# TRAM2 Translocating chain-associated membrane protein 2 in Homo sapiens

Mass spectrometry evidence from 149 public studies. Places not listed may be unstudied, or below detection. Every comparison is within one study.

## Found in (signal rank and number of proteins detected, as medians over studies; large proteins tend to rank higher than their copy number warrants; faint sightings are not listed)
hepatic stellate cells [#1500 of 6400 (1 study)]
liver sinusoidal endothelial cells [#1600 of 6800 (1 study)]
astrocytes [#1600 of 5600 (1 study)]
TIG-3 cells [#2000 of 6700 (1 study)]
SaOS-2 cells [#2300 of 7000 (1 study)]
lung microvascular endothelial cells [#2000 of 4600 (1 study)]
1BR3-hTERT cells [#2500 of 7400 (1 study)]
cultured cancer cells [#2700 of 8300 (1 study)]
hTERT RPE-1 cells [#2500 of 7100 (3 studies, 2200 to 5800)]
coronary artery smooth muscle cells [#1800 of 3600 (2 studies, 1800 to 1900)]
GAMG cells [#2600 of 7000 (2 studies, 1500 to 3600)]
myotubes [#2200 of 4800 (1 study)]
OV231 cells [#2700 of 7200 (1 study)]
HPNE cells [#2200 of 4900 (1 study)]
mesenchymal stem cells [#1800 of 3300 (3 studies, 1700 to 3700)]
KGN cells [#2000 of 4100 (3 studies, 1900 to 2300)]
pericytes [#2600 of 6500 (1 study)]
meibomian gland carcinoma cells [#2000 of 3800 (1 study)]
bone marrow mesenchymal stem cells [#2800 of 7100 (1 study)]
Hs 578T cells [#2500 of 5800 (1 study)]
astrocytes (Homo sapiens with Severe acute respiratory syndrome coronavirus 2) [#2500 of 5600 (1 study)]
MDA-MB-231-LM2 cells [#2500 of 5600 (1 study)]
skin fibroblasts [#2300 of 4500 (5 studies, 1500 to 6000)]
iPSC-derived astrocytes [#2800 of 6900 (2 studies, 2200 to 3500)]
osteoblasts [#3000 of 7100 (1 study)]
astrocytes (Homo sapiens with Human immunodeficiency virus 1 with Severe acute respiratory syndrome coronavirus 2) [#2600 of 5600 (1 study)]
fibroblasts [#2400 of 4700 (4 studies, 780 to 3400)]
HSMM-C3 cells [#2300 of 4100 (1 study)]
iPSC-derived astrocytes (Homo sapiens with JC polyomavirus) [#3200 of 7600 (1 study)]
dermal fibroblasts [#2800 of 5800 (5 studies, 1200 to 3900)]
kidney tubular epithelial cells [#3500 of 9200 (1 study)]
IMR-90 cells [#3200 of 7500 (1 study)]
RPE1 cells [#2600 of 5100 (2 studies, 2200 to 3100)]
hepatocytes [#2700 of 5100 (1 study)]
pericytes (Homo sapiens with Severe acute respiratory syndrome coronavirus 2) [#3100 of 6500 (1 study)]
pleura [#2900 of 5500 (1 study)]
bone marrow mesenchymal stromal cells [#2700 of 4800 (2 studies, 2100 to 3400)]
pericytes (Homo sapiens with Human immunodeficiency virus 1 with Severe acute respiratory syndrome coronavirus 2) [#3200 of 6500 (1 study)]
MFM223 and MDA-MB-231 cells [#3300 of 6900 (1 study)]
SK-MEL-2 cells [#3300 of 6600 (1 study)]
MDA-MB-231 cells [#3200 of 6200 (11 studies, middle half 2700 to 3600)]
cardiac fibroblasts [#2500 of 3900 (1 study)]
LX-2 cells [#3500 of 7300 (2 studies, 2800 to 4200)]
ARPE-19 cells [#3700 of 8300 (1 study)]
sperm [#3400 of 6800 (2 studies, 3100 to 3700)]
HFF-1 cells [#2800 of 4700 (2 studies, 2100 to 3600)]
OVCAR-3 cells [#3600 of 7300 (1 study)]
Huh7 cells (Homo sapiens with MERS coronavirus) [#3600 of 6900 (1 study)]
HepG2 cells [#3900 of 8000 (8 studies, middle half 3200 to 4600)]
cholangiocytes [#3900 of 7500 (1 study)]
HT-1080 cells [#4200 of 8500 (2 studies, 3900 to 4400)]
N/TERT-1 keratinocytes [#3800 of 6900 (1 study)]
synovial fibroblasts [#3600 of 6000 (1 study)]
umbilical vein endothelial cells [#3600 of 5900 (3 studies, 3500 to 4500)]
U251 cells [#3900 of 6600 (2 studies, 3700 to 4000)]
LPS141 cells [#3900 of 6600 (1 study)]
Caco-2 cells (Homo sapiens with Severe acute respiratory syndrome coronavirus 2) [#4100 of 7400 (1 study)]
placenta barrier model [#4000 of 7000 (1 study)]
cardiac endothelial cells [#4400 of 8400 (1 study)]
Caco-2 cells [#4100 of 7400 (1 study)]
Huh7 cells [#4200 of 7600 (3 studies, 3700 to 6500)]
valve interstitial cells [#4200 of 7600 (1 study)]
Huh7 cells (Homo sapiens with Severe acute respiratory syndrome coronavirus 2) [#4300 of 7600 (1 study)]
RCC4 cells [#3900 of 6300 (1 study)]
blood outgrowth endothelial cells [#4500 of 8300 (1 study)]
MIA PaCa-2 cells [#4100 of 6400 (2 studies)]
SNU-423 cells [#4100 of 6600 (1 study)]
tumor pericytes [#3800 of 5600 (1 study)]
mesangial cells [#4200 of 6800 (1 study)]
LM2 cells [#4400 of 7400 (1 study)]
synovial membrane [#4300 of 7000 (1 study)]
U-87 MG cells [#4500 of 7400 (3 studies, 1700 to 5100)]
BLM cells [#4600 of 7700 (1 study)]
lung endothelial cells [#4900 of 8500 (1 study)]
Calu-3 cells [#4500 of 7400 (1 study)]
kidney endothelial cells [#4900 of 8500 (1 study)]
head and neck squamous cell carcinoma tumor [#5100 of 9200 (1 study)]
foreskin fibroblasts [#5100 of 9000 (1 study)]
liver endothelial cells [#5000 of 8400 (1 study)]
HCT116 cells [#4400 of 6700 (3 studies, 4300 to 4400)]
iPSC-derived endothelial cells [#4500 of 6700 (1 study)]
PANC-1 cells [#4300 of 6200 (2 studies, 4100 to 4600)]
lentoid bodies [#5100 of 8700 (1 study)]
HUVEC [#4700 of 7300 (2 studies, 3900 to 5500)]
Calu-3 cells (Homo sapiens with Severe acute respiratory syndrome coronavirus 2) [#4800 of 7400 (1 study)]
HEK293 cells [#4900 of 7500 (1 study)]
osteosarcoma cells [#4800 of 7100 (1 study)]
WM239A cells [#4800 of 7200 (1 study)]
GP2d cells [#4700 of 6700 (1 study)]
brain endothelial cells [#5400 of 8500 (1 study)]
endothelial colony forming cells [#5400 of 8300 (1 study)]
293T cells [#5300 of 7600 (1 study)]
aortic endothelial cells [#5600 of 8600 (1 study)]
PSN1 cells [#5800 of 8900 (1 study)]
Flp-In T-REx 293 cells [#5700 of 8300 (1 study)]
NCI-H929 cells [#5800 of 8500 (1 study)]
SW480 cells [#5800 of 8500 (1 study)]
SH-SY5Y cells [#5800 of 8400 (1 study)]

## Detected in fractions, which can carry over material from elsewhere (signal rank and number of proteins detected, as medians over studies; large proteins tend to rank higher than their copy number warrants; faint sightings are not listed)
IMR-90 cells, insoluble fraction [#880 of 7300 (1 study)]
iPSC-derived cardiac fibroblast matrix, decellularized extracellular matrix [#1300 of 5700 (1 study)]

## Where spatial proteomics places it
endoplasmic reticulum [MRC-5 cells, fibroblasts, HFFF2 cells, THP-1 cells, CFBE41o- cells]

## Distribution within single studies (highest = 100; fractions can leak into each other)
pleura cancer cell lines 100, central nervous system cancer cell lines 97, biliary tract cancer cell lines 89, liver cancer cell lines 72, down to haematopoietic and lymphoid cancer cell lines 17
BT-549 cells 100, HCC1569 cells 55, HCC1954 cells 39, HCC1937 cells 34, down to HCC1187 cells 23
HCC1143 cells 100, MDA-MB-157 cells 89, CAL-51 cells 65, BT-20 cells 65, down to MCF7 cells 46
MDA-MB-231 cells 100, BT-549 cells 42, MDA-MB-468 cells 20, SUM185PE cells 20, down to HCC1599 cells 13
liver sinusoidal endothelial cells 100, hepatic stellate cells 97, hepatocytes 37, Kupffer cells 5
foreskin fibroblasts 100, embryoid bodies 27, embryonic stem cells 26
CCRF-CEM cells 100, Kasumi-2 cells 96, RPMI-8402 cells 90, RCH-ACV cells 85, down to PF-382 cells 20
RPE1 cells 100, U2OS cells 28, HCT116 cells 14, HEK293T cells 7
GAMG cells 100, HepG2 cells 98, U2OS cells 41, A549 cells 20, down to HEK293 cells 1
astrocytes 100, GIN31 cells 76, GIN28 cells 74, GIN8 cells 36
fractions of MDA-MB-231 cells: motile vesicles 100, blebbisomes 57, large extracellular vesicles 39, small extracellular vesicles 2

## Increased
human A673 Ewing sarcoma cells with doxycycline-inducible EWSR1-FLI1 shRNA; doxycycline-induced EWSR1-FLI1 knockdown vs untreated: 1.7-fold (n=3)
human Calu-3 lung adenocarcinoma cells; ancestral SARS-CoV-2 (3 days) vs not infected: 1.4-fold (n=3)
human Calu-3 lung adenocarcinoma cells; alpha variant SARS-CoV-2 (7 days) vs not infected: 1.9-fold (n=3)
brain microvessels isolated from post-mortem human cortex; development group (neonates and infants) vs children and adults: 3.5-fold (n=10)
patient-derived GNS166 glioma stem cells cultured as adherent neural stem cell cultures; 5 µM FRB44 vs untreated: 1.8-fold (n=4)
human HEK293 wild-type cells; hypoxia (1% O2, 1 week) vs normoxia (21% O2): 1.9-fold (n=3)
induced hepatocytes differentiated from human iPSCs in culture vs human induced pluripotent stem cells; induced hepatocytes vs iPSCs, both control: 2.3-fold (n=5)
H9 human embryonic stem cells differentiating into induced neurons by NGN2 induction; day 1 vs day 0 of neuronal differentiation: 2.2-fold (n=2)
H9 human embryonic stem cells differentiating into induced neurons by NGN2 induction; day 2 vs day 0 of neuronal differentiation: 2.8-fold (n=2)
H9 human embryonic stem cells differentiating into induced neurons by NGN2 induction; day 4 vs day 0 of neuronal differentiation: 2.3-fold (n=2)
H9 human embryonic stem cells differentiating into induced neurons by NGN2 induction; day 6 vs day 0 of neuronal differentiation: 1.7-fold (n=2)
preterm infant-derived intestinal epithelial organoid monolayers; live pathobiont cocktail (24 h) vs no treatment: quantified only in live pathobionts (n=3)
human iPSC-derived endothelial cells vs human induced pluripotent stem cells; iPSC-derived endothelial cells (day 21) vs undifferentiated iPSCs: 8.5-fold (n=3)
lung tissue of non-small cell lung cancer patients; lung tumor vs normal tumor-adjacent tissue: 1.7-fold (n=25)
membrane proteins from human lung adenocarcinoma cell lines; CL1-5 cell line vs CL1-0 cell line: 1.5-fold (n=3)
human MCF10A cells; TGF-β1 (10 days) vs untreated: 1.6-fold (n=2)
human MCF7 breast cancer cells; tamoxifen-resistant (TAMR) cells with 4-hydroxytamoxifen vs parental cells in normal medium: 3.4-fold (n=3)
human MDA-MB-231 breast cancer cells; PLXNB2 siRNA knockdown vs control siRNA, both as clusters: 1.6-fold (n=3)
human NCI-H929 multiple myeloma cells; KANSL2 overexpression vs empty-vector control: 1.4-fold (n=4)
human RD-ES Ewing sarcoma cells with doxycycline-inducible EWSR1-FLI1 shRNA; doxycycline-induced EWSR1-FLI1 knockdown vs untreated: 1.6-fold (n=3)
primary human umbilical vein endothelial cells (HUVEC); 1 mM glyoxal (48 h) vs untreated: 1.6-fold (n=4)

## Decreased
primary human brain astrocytes cultured from healthy cortical tissue; SARS-CoV-2 infection vs mock: 2.2-fold (n=3)
primary human brain astrocytes cultured from healthy cortical tissue; HIV-1 and SARS-CoV-2 co-infection vs mock: 2.5-fold (n=3)
human Caco-2 cells; TNFa-mix vs untreated: 2-fold (n=6)
human neural stem cells differentiated in culture for 14 days vs human neural stem cells in culture; 14 days of differentiation (PBS) vs undifferentiated: quantified only in undifferentiated (n=3)
human HFF-1 foreskin fibroblasts; HCMV infection (48 h) vs mock, in ZAP knockout cells: 1.6-fold (n=4)
human HFF-1 foreskin fibroblasts; HCMV infection (72 h) vs mock, in ZAP knockout cells: 2.1-fold (n=4)
H9 human embryonic stem cells differentiating into induced neurons by NGN2 induction; day 10 vs day 0 of neuronal differentiation: 1.4-fold (n=2)
human induced pluripotent stem cells 201B7 vs human dermal fibroblasts HDF1388 in culture; iPSC 201B7 vs parental dermal fibroblasts: 7.2-fold (n=3)
decellularized extracellular matrix deposited by iPSC-derived cardiac fibroblasts; pro-fibrotic conditions (no bFGF, higher seeding density) vs control (bFGF): 1.8-fold (n=3)
human KGN granulosa tumor cells; 50 µM forskolin (24 h) vs ethanol solvent control: 1.5-fold (n=3)
immortalized human KM155C25 skeletal muscle satellite cells; differentiation day 4 (96 h) vs proliferating myoblasts (day -1): 1.4-fold (n=3)
primary human myotubes differentiated in culture from skeletal muscle myoblasts in serum-free medium; day 10 vs day 1 of differentiation, without IGF1: 2.2-fold (n=4)
primary human myotubes differentiated in culture from skeletal muscle myoblasts in serum-free medium; day 10 vs day 1 of differentiation, with IGF1: 1.8-fold (n=4)
in vitro differentiated human SGBS adipocytes; 10 µM TBBPS vs DMSO (4 days): 2.3-fold (n=4)
in vitro differentiated human SGBS adipocytes; 10 µM TCBPS vs DMSO (4 days): 1.8-fold (n=4)
in vitro differentiated human SGBS adipocytes; 10 µM TBBPS vs DMSO (8 days): 2-fold (n=4)
in vitro differentiated human SGBS adipocytes; 10 µM TCBPS vs DMSO (8 days): 1.6-fold (n=4)
human SH-SY5Y neuroblastoma cells; differentiation for 10 days vs undifferentiated, wild type: 1.8-fold (n=3)
human U251 glioblastoma cells under continuous temozolomide treatment; temozolomide for 6 days vs untreated: 2.3-fold (n=5)
human U251 glioblastoma cells under continuous temozolomide treatment; temozolomide for 10 days vs untreated: 2.1-fold (n=5)
human U251 glioblastoma cells under continuous temozolomide treatment; temozolomide for 13 days vs untreated: 2.4-fold (n=5)

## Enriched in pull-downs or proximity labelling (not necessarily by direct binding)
anti-GFP BiCAP pull-downs from human HEK293T cells co-expressing V1 and V2 constructs; FAM134B BiCAP pull-down vs control vector pull-down: quantified only in FAM134B (n=3)
anti-GFP BiCAP pull-downs from human HEK293T cells co-expressing V1 and V2 constructs; FAM134B BiCAP pull-down vs control vector pull-down, both with Torin 1: quantified only in FAM134B Torin (n=3)
pull-downs of SFB-tagged proteins from human HEK293T cells; SFB-FAM134B pull-down vs SFB-empty pull-down, both with non-targeting siRNA: quantified only in FAM134B NT (n=3)
GFP-Trap pull-downs from lentivirally transduced human HUVECs; mEGFP-SEC22B pull-down vs mEGFP alone pull-down: quantified only in SEC22B-GFP (n=3)
streptavidin pull-downs from human cells with doxycycline-induced NRAS Q61R expression after 14 days of senescence induction; 673A-MA probe pull-down vs DMSO no-probe control: quantified only in 673A-MA probe (n=4)
streptavidin-enriched proteins from human SJSA-1 cells photo-crosslinked with clickable probes; probe 2 vs Navtemadlin alone without probe: quantified only in Probe 2 (n=4)
anti-GFP pull-downs from human U2OS cells; GFP-FAM134B pull-down vs GFP alone: quantified only in FAM134B DMSO (n=3)

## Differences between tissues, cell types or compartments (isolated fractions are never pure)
Homo sapiens; fibroblasts vs embryonic stem cells: 5.4-fold higher (n=3)
Homo sapiens; foreskin fibroblasts vs HS980 embryonic stem cells: 3.7-fold higher (n=3)
Homo sapiens foreskin fibroblasts; nuclear vs cytoplasmic fraction, mock-infected: 1.5-fold lower (n=3)
Homo sapiens; hepatic stellate cells vs hepatocytes: 2.7-fold higher (n=3)
Homo sapiens; HUVECs vs iPSCs: 14-fold higher (n=3)
extracellular vesicles from human MDA-MB-231 breast cancer cells; MoVes vs small EVs: 50-fold higher (n=3)

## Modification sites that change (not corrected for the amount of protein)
S346 phosphorylation (Q15035): human DLD-1 cells; 10% serum (10 min) vs untreated: 2.7-fold higher (n=4)
S361 phosphorylation (Q15035): human pluripotent stem cells differentiating into cerebral organoids; 4 days vs 0 min of differentiation: 1.3-fold lower (n=4)
S361 phosphorylation (Q15035): human pluripotent stem cells differentiating into cerebral organoids; 8 days vs 0 min of differentiation: 1.3-fold lower (n=4)